Escherichia coli glaH (Glutarate 2-hydroxylase)

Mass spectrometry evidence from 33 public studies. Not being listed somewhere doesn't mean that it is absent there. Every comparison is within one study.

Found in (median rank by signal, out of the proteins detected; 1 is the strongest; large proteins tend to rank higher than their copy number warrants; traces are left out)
* biofilm	no. 440 of 2100 (2 studies, 190 to 700)
* adhered cells	no. 330 of 1000 (1 study)
* cultured cells	no. 630 of 1900 (22 studies, middle half 400 to 1000)
* cultured cells (Escherichia coli with Escherichia phage hildybeyeler)	no. 780 of 2400 (1 study)
* cultured cells (Escherichia coli with Piromyces finnis)	no. 1100 of 1600 (1 study)
* cultured cells (Escherichia coli with Escherichia virus T7)	no. 1800 of 2700 (1 study)
* biofilm (Proteus mirabilis with Escherichia coli)	no. 3000 of 5300 (1 study)
* biofilm (Proteus mirabilis with Escherichia coli with Enterococcus faecalis)	no. 3800 of 5700 (1 study)

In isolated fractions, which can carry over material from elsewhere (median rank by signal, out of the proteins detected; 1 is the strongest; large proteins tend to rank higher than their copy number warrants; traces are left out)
* cultured cells, soluble high molecular weight fraction	no. 270 of 1800 (1 study)

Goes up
* ssrA deletion vs wild type, both with pMW118 vector — Escherichia coli BW25113 cultures carrying the pMW118 vector — 4.2× (n=3)
* aerobic vs anaerobic growth, wild type — uropathogenic Escherichia coli CFT073 cells grown in MOPS glucose minimal medium — 2.4× (n=3)
* hfq deletion vs wild type — Escherichia coli K-12 MG1655 cells grown in Gutnick minimal medium and nitrogen-starved for 24 h — 1.8× (n=3)
* tolC ybjP double deletion vs wild type, exponential phase — Escherichia coli BW25113 cells grown in Mueller Hinton broth, exponential phase — 1.5× (n=3)
* tolC ybjP double deletion vs wild type, stationary phase — Escherichia coli BW25113 cells grown in Mueller Hinton broth, stationary phase — 2.9× (n=3)

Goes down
* PDMS 1:80 vs PDMS 1:5 surface — Escherichia coli K-12 cells adhered for 3 h to polydimethylsiloxane (PDMS) surfaces — 1.6× (n=4)
* TMN vs water control — biofilms of Escherichia coli variant TMN_2 derived from strain Ec723 — 2× (n=4)
* periplasmic hGH production (Hbp signal peptide) vs empty vector — Escherichia coli W3110 Δrha cells carrying a rhamnose-inducible expression vector, grown in LB — 1.5× (n=3)
* 90 min outgrowth vs stationary phase (0 min) — Escherichia coli K-12 cells growing in LB — 4.3× (n=2)
* miaA deletion vs wild type — extraintestinal pathogenic Escherichia coli strain UTI89 grown in LB to mid-log phase — quantified only in wild type (n=3)
* lon E240K suppressor vs rnpA49 parent, both at 30 C — Escherichia coli K-12 MG1655 cultures — 5.7× (n=2)
* lon E240K suppressor vs rnpA49 parent, both at 40 C — Escherichia coli K-12 MG1655 cultures — 2.3× (n=2)
* 5x rnpA49 amplification vs rnpA49 parent, both at 30 C — Escherichia coli K-12 MG1655 cultures — 2.4× (n=2)

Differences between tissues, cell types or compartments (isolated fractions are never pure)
* Tris/Triton X-100-soluble fraction vs Tris-soluble fraction — Escherichia coli K-12 MG1655 cells grown in LB to early stationary phase — quantified only in Tris-soluble (n=3)